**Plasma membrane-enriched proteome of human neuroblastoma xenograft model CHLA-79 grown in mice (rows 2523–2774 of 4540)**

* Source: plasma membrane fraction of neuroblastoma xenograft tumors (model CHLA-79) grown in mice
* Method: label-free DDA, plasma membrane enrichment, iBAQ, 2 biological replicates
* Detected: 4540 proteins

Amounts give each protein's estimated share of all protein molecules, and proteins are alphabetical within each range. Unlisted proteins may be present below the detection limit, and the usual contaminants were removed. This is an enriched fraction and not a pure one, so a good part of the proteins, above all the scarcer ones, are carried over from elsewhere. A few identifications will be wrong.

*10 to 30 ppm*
{"gene name": "AARSD1", "description": "Alanyl-tRNA editing protein Aarsd1", "known location": "cytoplasm"}
{"gene name": "AASDHPPT", "description": "L-aminoadipate-semialdehyde dehydrogenase-phosphopantetheinyl transferase", "known location": "cytoplasm and cytosol"}
{"gene name": "ABCA3", "description": "Phospholipid-transporting ATPase ABCA3", "known location": "endosome and multivesicular body membrane"}
{"gene name": "ABCC4", "description": "ATP-binding cassette sub-family C member 4", "known location": "basolateral cell membrane and apical cell membrane"}
{"gene name": "ABCC5", "description": "ATP-binding cassette sub-family C member 5", "known location": "basolateral cell membrane and Golgi"}
{"gene name": "ABHD10", "description": "Palmitoyl-protein thioesterase ABHD10, mitochondrial", "known location": "mitochondrion"}
{"gene name": "ACAA2", "description": "3-ketoacyl-CoA thiolase, mitochondrial", "known location": "mitochondrion"}
{"gene name": "ACADVL", "description": "Very long-chain specific acyl-CoA dehydrogenase, mitochondrial", "known location": "mitochondrion"}
{"gene name": "ACTR10", "description": "Actin-related protein 10", "known location": "cytoplasm and cytoskeleton"}
{"gene name": "ADD2", "description": "Beta-adducin", "known location": "cytoplasm and cytoskeleton"}
{"gene name": "ADGRL1", "description": "Adhesion G protein-coupled receptor L1", "known location": "cell membrane and cell projection"}
{"gene name": "ADPRS", "description": "ADP-ribosylhydrolase ARH3", "known location": "nucleus and cytoplasm"}
{"gene name": "AFDN", "description": "Afadin", "known location": "cell junction and adherens junction"}
{"gene name": "AGFG1", "description": "Arf-GAP domain and FG repeat-containing protein 1", "known location": "nucleus and cytoplasmic vesicle"}
{"gene name": "AKAP8", "description": "A-kinase anchor protein 8", "known location": "nucleus and nucleolus"}
{"gene name": "AKR1C3", "description": "Aldo-keto reductase family 1 member C3", "known location": "cytoplasm"}
{"gene name": "ALDH9A1", "description": "4-trimethylaminobutyraldehyde dehydrogenase", "known location": "cytoplasm and cytosol"}
{"gene name": "ANKH", "description": "Mineralization regulator ANKH", "known location": "cell membrane"}
{"gene name": "ANO8", "description": "Anoctamin-8", "known location": "cell membrane"}
{"gene name": "APBB1", "description": "Amyloid beta precursor protein binding family B member 1", "known location": "cell membrane and cytoplasm"}
{"gene name": "ARFGEF1", "description": "Brefeldin A-inhibited guanine nucleotide-exchange protein 1", "known location": "cytoplasm and perinuclear region"}
{"gene name": "ARL10", "description": "ADP-ribosylation factor-like protein 10", "known location": ""}
{"gene name": "ARL6IP4", "description": "ADP-ribosylation factor-like protein 6-interacting protein 4", "known location": "nucleus and nucleolus"}
{"gene name": "ARMH3", "description": "Armadillo-like helical domain-containing protein 3", "known location": "Golgi and cytoplasm"}
{"gene name": "ASPHD1", "description": "Aspartate beta-hydroxylase domain-containing protein 1", "known location": "membrane"}
{"gene name": "ASRGL1", "description": "Isoaspartyl peptidase/L-asparaginase", "known location": "cytoplasm"}
{"gene name": "ATL3", "description": "Atlastin-3", "known location": "endoplasmic reticulum"}
{"gene name": "ATM", "description": "Serine-protein kinase ATM", "known location": "nucleus and cytoplasmic vesicle"}
{"gene name": "AVL9", "description": "Late secretory pathway protein AVL9 homolog", "known location": "recycling endosome and membrane"}
{"gene name": "B4GALNT1", "description": "Beta-1,4 N-acetylgalactosaminyltransferase 1", "known location": "Golgi"}
{"gene name": "BCS1L", "description": "Mitochondrial chaperone BCS1", "known location": "mitochondrion"}
{"gene name": "BICD1", "description": "Protein bicaudal D homolog 1", "known location": "Golgi"}
{"gene name": "BLOC1S1", "description": "Biogenesis of lysosome-related organelles complex 1 subunit 1", "known location": "mitochondrion and cytoplasm"}
{"gene name": "BLOC1S2", "description": "Biogenesis of lysosome-related organelles complex 1 subunit 2", "known location": "cytoplasm and cytoskeleton"}
{"gene name": "BRAT1", "description": "Integrator complex assembly factor BRAT1", "known location": "nucleus and cytoplasm"}
{"gene name": "BROX", "description": "BRO1 domain-containing protein BROX", "known location": "nucleus"}
{"gene name": "C1orf43", "description": "Protein C1orf43", "known location": "membrane and Golgi"}
{"gene name": "CADM3", "description": "Cell adhesion molecule 3", "known location": "cell membrane and cell junction"}
{"gene name": "CAPRIN1", "description": "Caprin-1", "known location": "cytoplasm and cytoplasmic ribonucleoprotein granule"}
{"gene name": "CARS1", "description": "Cysteine--tRNA ligase, cytoplasmic", "known location": "cytoplasm"}
{"gene name": "CASD1", "description": "N-acetylneuraminate (7)9-O-acetyltransferase", "known location": "Golgi"}
{"gene name": "CAT", "description": "Catalase", "known location": "peroxisome"}
{"gene name": "CBFB", "description": "Core-binding factor subunit beta", "known location": "nucleus"}
{"gene name": "CCDC6", "description": "Coiled-coil domain-containing protein 6", "known location": "cytoplasm and cytoskeleton"}
{"gene name": "CCND1", "description": "G1/S-specific cyclin-D1", "known location": "nucleus and cytoplasm"}
{"gene name": "CDK4", "description": "Cyclin-dependent kinase 4", "known location": "cytoplasm and nucleus"}
{"gene name": "CEP170", "description": "Centrosomal protein of 170 kDa", "known location": "cytoplasm and cytoskeleton"}
{"gene name": "CFAP298", "description": "Cilia- and flagella-associated protein 298", "known location": "cytoplasm and cytoskeleton"}
{"gene name": "CHCHD5", "description": "Coiled-coil-helix-coiled-coil-helix domain-containing protein 5", "known location": "mitochondrion"}
{"gene name": "CHPF", "description": "Chondroitin sulfate synthase 2", "known location": "Golgi and cytoplasm"}
{"gene name": "CIAO1", "description": "Probable cytosolic iron-sulfur protein assembly protein CIAO1", "known location": "cytoplasm"}
{"gene name": "CIB1", "description": "Calcium and integrin-binding protein 1", "known location": "membrane and cell membrane"}
{"gene name": "CIP2A", "description": "Protein CIP2A", "known location": "cytoplasm and chromosome"}
{"gene name": "CLNS1A", "description": "Methylosome subunit pICln", "known location": "cytoplasm and cytosol"}
{"gene name": "CMIP", "description": "C-Maf-inducing protein", "known location": "nucleus and cytoplasm"}
{"gene name": "CMSS1", "description": "Protein CMSS1", "known location": ""}
{"gene name": "CNOT7", "description": "CCR4-NOT transcription complex subunit 7", "known location": "nucleus and cytoplasm"}
{"gene name": "CNRIP1", "description": "CB1 cannabinoid receptor-interacting protein 1", "known location": ""}
{"gene name": "CORO1A", "description": "Coronin-1A", "known location": "cytoplasm and cytoskeleton"}
{"gene name": "CPNE8", "description": "Copine-8", "known location": ""}
{"gene name": "CRELD2", "description": "Protein disulfide isomerase CRELD2", "known location": "endoplasmic reticulum"}
{"gene name": "CRYZ", "description": "Quinone oxidoreductase", "known location": "cytoplasm"}
{"gene name": "CSNK1E", "description": "Casein kinase I isoform epsilon", "known location": "cytoplasm and nucleus"}
{"gene name": "CSRP2", "description": "Cysteine and glycine-rich protein 2", "known location": "nucleus"}
{"gene name": "DCHS1", "description": "Protocadherin-16", "known location": "cell membrane"}
{"gene name": "DCPS", "description": "m7GpppX diphosphatase", "known location": "cytoplasm and nucleus"}
{"gene name": "DHCR24", "description": "Delta(24)-sterol reductase", "known location": "endoplasmic reticulum and Golgi"}
{"gene name": "DKK3", "description": "Dickkopf-related protein 3", "known location": "secreted"}
{"gene name": "DNAJC16", "description": "DnaJ homolog subfamily C member 16", "known location": "endoplasmic reticulum"}
{"gene name": "DNAJC30", "description": "DnaJ homolog subfamily C member 30, mitochondrial", "known location": "mitochondrion"}
{"gene name": "DOCK7", "description": "Dedicator of cytokinesis protein 7", "known location": "cell projection and axon"}
{"gene name": "DPCD", "description": "Protein DPCD", "known location": ""}
{"gene name": "DPF2", "description": "Zinc finger protein ubi-d4", "known location": "nucleus and cytoplasm"}
{"gene name": "DTD1", "description": "D-aminoacyl-tRNA deacylase 1", "known location": "nucleus and cytoplasm"}
{"gene name": "DYSF", "description": "Dysferlin", "known location": "cell membrane and sarcolemma"}
{"gene name": "EEFSEC", "description": "Selenocysteine-specific elongation factor", "known location": "cytoplasm and nucleus"}
{"gene name": "EHD3", "description": "EH domain-containing protein 3", "known location": "recycling endosome membrane and cell membrane"}
{"gene name": "EIF2A", "description": "Eukaryotic translation initiation factor 2A", "known location": ""}
{"gene name": "EIF2S2", "description": "Eukaryotic translation initiation factor 2 subunit 2", "known location": "cytoplasm and cytosol"}
{"gene name": "EIF5", "description": "Eukaryotic translation initiation factor 5", "known location": "cytoplasm"}
{"gene name": "ELAVL1", "description": "ELAV-like protein 1", "known location": "cytoplasm and nucleus"}
{"gene name": "ELP3", "description": "Elongator complex protein 3", "known location": "cytoplasm and nucleus"}
{"gene name": "EPB41L2", "description": "Band 4.1-like protein 2", "known location": "cytoplasm and cytoskeleton"}
{"gene name": "EPHB3", "description": "Ephrin type-B receptor 3", "known location": "cell membrane and cell projection"}
{"gene name": "ERC1", "description": "ELKS/Rab6-interacting/CAST family member 1", "known location": "cytoplasm and cytoskeleton"}
{"gene name": "EXOSC6", "description": "Exosome complex component MTR3", "known location": "cytoplasm and nucleus"}
{"gene name": "FAM234B", "description": "Protein FAM234B", "known location": "membrane and Golgi"}
{"gene name": "FBXO45", "description": "F-box/SPRY domain-containing protein 1", "known location": "secreted and postsynaptic cell membrane"}
{"gene name": "FGB", "description": "Fibrinogen beta chain", "known location": "secreted"}
{"gene name": "FKBP15", "description": "FK506-binding protein 15", "known location": "cytoplasm and cell projection"}
{"gene name": "FKRP", "description": "Ribitol 5-phosphate transferase FKRP", "known location": "Golgi and secreted"}
{"gene name": "FKTN", "description": "Ribitol-5-phosphate transferase FKTN", "known location": "Golgi and cytoplasm"}
{"gene name": "FLNB", "description": "Filamin-B", "known location": "cytoplasm and cell cortex"}
{"gene name": "FTL", "description": "Ferritin light chain", "known location": "cytoplasmic vesicle and autophagosome"}
{"gene name": "FUT11", "description": "GDP-fucose protein O-fucosyltransferase 4", "known location": "endoplasmic reticulum"}
{"gene name": "G3BP2", "description": "Ras GTPase-activating protein-binding protein 2", "known location": "cytoplasm and stress granule"}
{"gene name": "GALC", "description": "Galactocerebrosidase", "known location": "lysosome"}
{"gene name": "GIT1", "description": "ARF GTPase-activating protein GIT1", "known location": "cytoplasm and synapse"}
{"gene name": "GK/GK3", "description": "Glycerol kinase", "known location": "mitochondrion and nucleus"}
{"gene name": "GM2A", "description": "Ganglioside GM2 activator", "known location": "lysosome"}
{"gene name": "GNL1", "description": "Guanine nucleotide-binding protein-like 1", "known location": ""}
{"gene name": "GNPDA2", "description": "Glucosamine-6-phosphate deaminase 2", "known location": "cytoplasm"}
{"gene name": "GOLGA3", "description": "Golgin subfamily A member 3", "known location": "cytoplasm and Golgi"}
{"gene name": "GRIPAP1", "description": "GRIP1-associated protein 1", "known location": "early endosome membrane and recycling endosome membrane"}
{"gene name": "GTF3C1", "description": "General transcription factor 3C polypeptide 1", "known location": "nucleus"}
{"gene name": "HCFC1", "description": "Host cell factor 1", "known location": "cytoplasm and nucleus"}
{"gene name": "HGS", "description": "Hepatocyte growth factor-regulated tyrosine kinase substrate", "known location": "cytoplasm and early endosome membrane"}
{"gene name": "HNRNPLL", "description": "Heterogeneous nuclear ribonucleoprotein L-like", "known location": ""}
{"gene name": "HPF1", "description": "Histone PARylation factor 1", "known location": "chromosome and nucleus"}
{"gene name": "HSD17B7", "description": "3-keto-steroid reductase/17-beta-hydroxysteroid dehydrogenase 7", "known location": "endoplasmic reticulum"}
{"gene name": "IDH3A", "description": "Isocitrate dehydrogenase [NAD] subunit alpha, mitochondrial", "known location": "mitochondrion"}
{"gene name": "IQSEC1", "description": "IQ motif and SEC7 domain-containing protein 1", "known location": "cytoplasm and nucleus"}
{"gene name": "IRGQ", "description": "Immunity-related GTPase family Q protein", "known location": "lysosome and cytoplasmic vesicle"}
{"gene name": "KATNB1", "description": "Katanin p80 WD40 repeat-containing subunit B1", "known location": "cytoplasm and cytoskeleton"}
{"gene name": "KCNK9", "description": "Potassium channel subfamily K member 9", "known location": "cell membrane and mitochondrion"}
{"gene name": "KCTD5", "description": "BTB/POZ domain-containing protein KCTD5", "known location": "cytoplasm and cytosol"}
{"gene name": "KHSRP", "description": "Far upstream element-binding protein 2", "known location": "nucleus and cytoplasm"}
{"gene name": "LIMD2", "description": "LIM domain-containing protein 2", "known location": "cytoplasm and nucleus"}
{"gene name": "LIMS1", "description": "LIM and senescent cell antigen-like-containing domain protein 1", "known location": "cell junction and focal adhesion"}
{"gene name": "LPCAT2", "description": "Lysophosphatidylcholine acyltransferase 2", "known location": "endoplasmic reticulum and Golgi"}
{"gene name": "LPCAT4", "description": "Lysophospholipid acyltransferase LPCAT4", "known location": "endoplasmic reticulum"}
{"gene name": "LSAMP", "description": "Limbic system-associated membrane protein", "known location": "cell membrane"}
{"gene name": "LTN1", "description": "E3 ubiquitin-protein ligase listerin", "known location": "cytoplasm and cytosol"}
{"gene name": "LZTFL1", "description": "Leucine zipper transcription factor-like protein 1", "known location": "cytoplasm"}
{"gene name": "MAP2K1", "description": "Dual specificity mitogen-activated protein kinase kinase 1", "known location": "cytoplasm and cytoskeleton"}
{"gene name": "MAP4K4", "description": "Mitogen-activated protein kinase kinase kinase kinase 4", "known location": "cytoplasm"}
{"gene name": "METTL13", "description": "eEF1A lysine and N-terminal methyltransferase", "known location": "cytoplasm and nucleus"}
{"gene name": "MLST8", "description": "Target of rapamycin complex subunit LST8", "known location": "lysosome and cytoplasm"}
{"gene name": "MPST", "description": "3-mercaptopyruvate sulfurtransferase", "known location": "cytoplasm and mitochondrion"}
{"gene name": "MRE11", "description": "Double-strand break repair protein MRE11", "known location": "nucleus and chromosome"}
{"gene name": "MRPL55", "description": "Large ribosomal subunit protein mL55", "known location": "mitochondrion"}
{"gene name": "MSH2", "description": "DNA mismatch repair protein Msh2", "known location": "nucleus and chromosome"}
{"gene name": "MSH6", "description": "DNA mismatch repair protein Msh6", "known location": "nucleus and chromosome"}
{"gene name": "MTARC1", "description": "Mitochondrial amidoxime-reducing component 1", "known location": "mitochondrion and membrane"}
{"gene name": "NAA10", "description": "N-alpha-acetyltransferase 10", "known location": "cytoplasm and nucleus"}
{"gene name": "NAGK", "description": "N-acetyl-D-glucosamine kinase", "known location": ""}
{"gene name": "NEU3", "description": "Sialidase-3", "known location": "cell membrane and membrane"}
{"gene name": "NHP2", "description": "H/ACA ribonucleoprotein complex subunit 2", "known location": "nucleus and nucleolus"}
{"gene name": "NLGN4X", "description": "Neuroligin-4, X-linked", "known location": "cell membrane and postsynaptic density membrane"}
{"gene name": "NMD3", "description": "60S ribosomal export protein NMD3", "known location": "cytoplasm and nucleus"}
{"gene name": "NOVA2", "description": "RNA-binding protein Nova-2", "known location": "nucleus"}
{"gene name": "NRM", "description": "Nurim", "known location": "nucleus"}
{"gene name": "NRP2", "description": "Neuropilin-2", "known location": "membrane and secreted"}
{"gene name": "NSUN2", "description": "RNA cytosine C(5)-methyltransferase NSUN2", "known location": "nucleus and nucleolus"}
{"gene name": "NT5E", "description": "5'-nucleotidase", "known location": "cell membrane"}
{"gene name": "NUDCD1", "description": "NudC domain-containing protein 1", "known location": "cytoplasm and nucleus"}
{"gene name": "NUDT15", "description": "Nucleotide triphosphate diphosphatase NUDT15", "known location": ""}
{"gene name": "NUP43", "description": "Nucleoporin Nup43", "known location": "chromosome and centromere"}
{"gene name": "PAPSS1", "description": "Bifunctional 3'-phosphoadenosine 5'-phosphosulfate synthase 1", "known location": ""}
{"gene name": "PARVA", "description": "Alpha-parvin", "known location": "cell junction and focal adhesion"}
{"gene name": "PARVB", "description": "Beta-parvin", "known location": "cell junction and focal adhesion"}
{"gene name": "PCBP3", "description": "Poly(rC)-binding protein 3", "known location": "cytoplasm"}
{"gene name": "PCDHB8", "description": "Protocadherin beta-8", "known location": "cell membrane"}
{"gene name": "PDXP", "description": "Chronophin", "known location": "cytoplasm and cytosol"}
{"gene name": "PDZD11", "description": "PDZ domain-containing protein 11", "known location": "secreted and cytoplasm"}
{"gene name": "PELO", "description": "Protein pelota homolog", "known location": "cytoplasm"}
{"gene name": "PELP1", "description": "Proline-, glutamic acid- and leucine-rich protein 1", "known location": "nucleus and nucleolus"}
{"gene name": "PGM3", "description": "Phosphoacetylglucosamine mutase", "known location": ""}
{"gene name": "PIGW", "description": "Glucosaminyl-phosphatidylinositol-acyltransferase PIGW", "known location": "endoplasmic reticulum"}
{"gene name": "PIP4K2B", "description": "Phosphatidylinositol 5-phosphate 4-kinase type-2 beta", "known location": "endoplasmic reticulum and cell membrane"}
{"gene name": "PLPP3", "description": "Phospholipid phosphatase 3", "known location": "cell membrane and basolateral cell membrane"}
{"gene name": "PNO1", "description": "RNA-binding protein PNO1", "known location": "nucleus and nucleolus"}
{"gene name": "POLR3D", "description": "DNA-directed RNA polymerase III subunit RPC4", "known location": "nucleus"}
{"gene name": "POU2F1", "description": "POU domain, class 2, transcription factor 1", "known location": "nucleus"}
{"gene name": "PPM1E", "description": "Protein phosphatase 1E", "known location": "nucleus and cytoplasm"}
{"gene name": "PPP1R11", "description": "E3 ubiquitin-protein ligase PPP1R11", "known location": ""}
{"gene name": "PPP5C", "description": "Serine/threonine-protein phosphatase 5", "known location": "nucleus and cytoplasm"}
{"gene name": "PRKAR2B", "description": "cAMP-dependent protein kinase type II-beta regulatory subunit", "known location": "cytoplasm and cell membrane"}
{"gene name": "PRKCD", "description": "Protein kinase C delta type", "known location": "cytoplasm and perinuclear region"}
{"gene name": "PRKCI", "description": "Protein kinase C iota type", "known location": "cytoplasm and membrane"}
{"gene name": "PSAT1", "description": "Phosphoserine aminotransferase", "known location": ""}
{"gene name": "PSMD10", "description": "26S proteasome non-ATPase regulatory subunit 10", "known location": "cytoplasm and nucleus"}
{"gene name": "PSME3IP1", "description": "PSME3-interacting protein", "known location": "nucleus"}
{"gene name": "PTMS", "description": "Parathymosin", "known location": ""}
{"gene name": "QNG1", "description": "Queuosine 5'-phosphate N-glycosylase/hydrolase", "known location": ""}
{"gene name": "QPRT", "description": "Nicotinate-nucleotide pyrophosphorylase [carboxylating]", "known location": ""}
{"gene name": "RAB24", "description": "Ras-related protein Rab-24", "known location": "cytoplasm and cytosol"}
{"gene name": "RAB3B", "description": "Ras-related protein Rab-3B", "known location": "cell membrane and Golgi"}
{"gene name": "RAD50", "description": "DNA repair protein RAD50", "known location": "nucleus and chromosome"}
{"gene name": "RANBP3", "description": "Ran-binding protein 3", "known location": "cytoplasm and nucleus"}
{"gene name": "RFK", "description": "Riboflavin kinase", "known location": "cytoplasm"}
{"gene name": "RFT1", "description": "Man(5)GlcNAc(2)-PP-dolichol translocation protein RFT1", "known location": "endoplasmic reticulum"}
{"gene name": "RIC8A", "description": "Chaperone Ric-8A", "known location": "cytoplasm and cell cortex"}
{"gene name": "RNPEP", "description": "Aminopeptidase B", "known location": "secreted"}
{"gene name": "ROCK2", "description": "Rho-associated protein kinase 2", "known location": "cytoplasm and cell membrane"}
{"gene name": "RPAP3", "description": "RNA polymerase II-associated protein 3", "known location": ""}
{"gene name": "RPS15", "description": "Small ribosomal subunit protein uS19", "known location": "cytoplasm"}
{"gene name": "RUFY2", "description": "RUN and FYVE domain-containing protein 2", "known location": "nucleus"}
{"gene name": "S1PR2", "description": "Sphingosine 1-phosphate receptor 2", "known location": "cell membrane"}
{"gene name": "SAAL1", "description": "Protein SAAL1", "known location": "nucleus"}
{"gene name": "SCN3B", "description": "Sodium channel regulatory subunit beta-3", "known location": "cell membrane"}
{"gene name": "SCRN2", "description": "Secernin-2", "known location": ""}
{"gene name": "SELENOS", "description": "Selenoprotein S", "known location": "endoplasmic reticulum and cytoplasm"}
{"gene name": "SERPINC1", "description": "Antithrombin-III", "known location": "secreted and extracellular space"}
{"gene name": "SF3A3", "description": "Splicing factor 3A subunit 3", "known location": "nucleus"}
{"gene name": "SFT2D2", "description": "Vesicle transport protein SFT2B", "known location": "membrane"}
{"gene name": "SH3BP5L", "description": "SH3 domain-binding protein 5-like", "known location": ""}
{"gene name": "SHMT2", "description": "Serine hydroxymethyltransferase, mitochondrial", "known location": "mitochondrion and cytoplasm"}
{"gene name": "SHOC2", "description": "Leucine-rich repeat protein SHOC-2", "known location": "cytoplasm and nucleus"}
{"gene name": "SLC25A12", "description": "Electrogenic aspartate/glutamate antiporter SLC25A12, mitochondrial", "known location": "mitochondrion"}
{"gene name": "SLC25A14", "description": "Brain mitochondrial carrier protein 1", "known location": "mitochondrion"}
{"gene name": "SLC27A1", "description": "Long-chain fatty acid transport protein 1", "known location": "cell membrane and endomembrane system"}
{"gene name": "SLC35B1", "description": "Solute carrier family 35 member B1", "known location": "endoplasmic reticulum"}
{"gene name": "SLC35C1", "description": "GDP-fucose transporter 1", "known location": "Golgi"}
{"gene name": "SLC39A3", "description": "Zinc transporter ZIP3", "known location": "cell membrane and apical cell membrane"}
{"gene name": "SLC6A15", "description": "Sodium-dependent neutral amino acid transporter B(0)AT2", "known location": "membrane"}
{"gene name": "SLC9A1", "description": "Sodium/hydrogen exchanger 1", "known location": "cell membrane and basolateral cell membrane"}
{"gene name": "SLMAP", "description": "Sarcolemmal membrane-associated protein", "known location": "cell membrane and sarcolemma"}
{"gene name": "SMC1A", "description": "Structural maintenance of chromosomes protein 1A", "known location": "nucleus and chromosome"}
{"gene name": "SMPD3", "description": "Sphingomyelin phosphodiesterase 3", "known location": "Golgi and cell membrane"}
{"gene name": "SNX1", "description": "Sorting nexin-1", "known location": "endosome membrane and Golgi"}
{"gene name": "SNX27", "description": "Sorting nexin-27", "known location": "early endosome membrane and cytoplasm"}
{"gene name": "SPARC", "description": "SPARC", "known location": "secreted and extracellular space"}
{"gene name": "SPG21", "description": "Maspardin", "known location": "cytoplasm and cytosol"}
{"gene name": "ST7", "description": "Suppressor of tumorigenicity 7 protein", "known location": "membrane"}
{"gene name": "SUCLA2", "description": "Succinate--CoA ligase [ADP-forming] subunit beta, mitochondrial", "known location": "mitochondrion"}
{"gene name": "SULF2", "description": "Extracellular sulfatase Sulf-2", "known location": "endoplasmic reticulum and Golgi"}
{"gene name": "SYT5", "description": "Synaptotagmin-5", "known location": "cytoplasmic vesicle and secretory vesicle"}
{"gene name": "TBC1D15", "description": "TBC1 domain family member 15", "known location": "cytoplasm"}
{"gene name": "TCAF1", "description": "TRPM8 channel-associated factor 1", "known location": "cell membrane"}
{"gene name": "TDRKH", "description": "Tudor and KH domain-containing protein", "known location": "cytoplasm and mitochondrion"}
{"gene name": "TEX2", "description": "Testis-expressed protein 2", "known location": "endoplasmic reticulum and nucleus"}
{"gene name": "TEX264", "description": "Testis-expressed protein 264", "known location": "endoplasmic reticulum and cytoplasmic vesicle"}
{"gene name": "TIMM29", "description": "Mitochondrial import inner membrane translocase subunit Tim29", "known location": "mitochondrion"}
{"gene name": "TNFRSF19", "description": "Tumor necrosis factor receptor superfamily member 19", "known location": "membrane"}
{"gene name": "TOLLIP", "description": "Toll-interacting protein", "known location": "cytoplasm and endosome"}
{"gene name": "TOMM34", "description": "Mitochondrial import receptor subunit TOM34", "known location": "cytoplasm and mitochondrion"}
{"gene name": "TRAM1", "description": "Translocating chain-associated membrane protein 1", "known location": "endoplasmic reticulum"}
{"gene name": "TRIM2", "description": "Tripartite motif-containing protein 2", "known location": "cytoplasm"}
{"gene name": "TRIM32", "description": "E3 ubiquitin-protein ligase TRIM32", "known location": "cytoplasm and mitochondrion"}
{"gene name": "TRIP12", "description": "E3 ubiquitin-protein ligase TRIP12", "known location": "nucleus and nucleoplasm"}
{"gene name": "TRMT10C", "description": "tRNA methyltransferase 10 homolog C", "known location": "mitochondrion"}
{"gene name": "TSPAN14", "description": "Tetraspanin-14", "known location": "cell membrane"}
{"gene name": "TTC13", "description": "Tetratricopeptide repeat protein 13", "known location": ""}
{"gene name": "TTC9B", "description": "Tetratricopeptide repeat protein 9B", "known location": ""}
{"gene name": "UBFD1", "description": "Ubiquitin domain-containing protein UBFD1", "known location": ""}
{"gene name": "UBR1", "description": "E3 ubiquitin-protein ligase UBR1", "known location": "cytoplasm and cytosol"}
{"gene name": "UCHL3", "description": "Ubiquitin carboxyl-terminal hydrolase isozyme L3", "known location": "cytoplasm"}
{"gene name": "UGDH", "description": "UDP-glucose 6-dehydrogenase", "known location": ""}
{"gene name": "UNC45A", "description": "Protein unc-45 homolog A", "known location": "cytoplasm and perinuclear region"}
{"gene name": "UNC5C", "description": "Netrin receptor UNC5C", "known location": "cell membrane and cell surface"}
{"gene name": "UQCC1", "description": "Ubiquinol-cytochrome c reductase complex assembly factor 1", "known location": "mitochondrion and cytoplasmic vesicle"}
{"gene name": "USP22", "description": "Ubiquitin carboxyl-terminal hydrolase 22", "known location": "nucleus and cytoplasm"}
{"gene name": "VPS16", "description": "Vacuolar protein sorting-associated protein 16 homolog", "known location": "late endosome membrane and lysosome"}
{"gene name": "VPS18", "description": "Vacuolar protein sorting-associated protein 18 homolog", "known location": "late endosome membrane and lysosome"}
{"gene name": "VPS37C", "description": "Vacuolar protein sorting-associated protein 37C", "known location": "late endosome membrane"}
{"gene name": "VPS4A", "description": "Vacuolar protein sorting-associated protein 4A", "known location": "late endosome membrane and midbody"}
{"gene name": "VSTM2L", "description": "V-set and transmembrane domain-containing protein 2-like protein", "known location": ""}
{"gene name": "WDR11", "description": "WD repeat-containing protein 11", "known location": "cytoplasm and cytoskeleton"}
{"gene name": "WDR48", "description": "WD repeat-containing protein 48", "known location": "nucleus and cytoplasm"}
{"gene name": "XPOT", "description": "Exportin-T", "known location": "nucleus and cytoplasm"}
{"gene name": "YARS1", "description": "Tyrosine--tRNA ligase, cytoplasmic", "known location": "cytoplasm and nucleus"}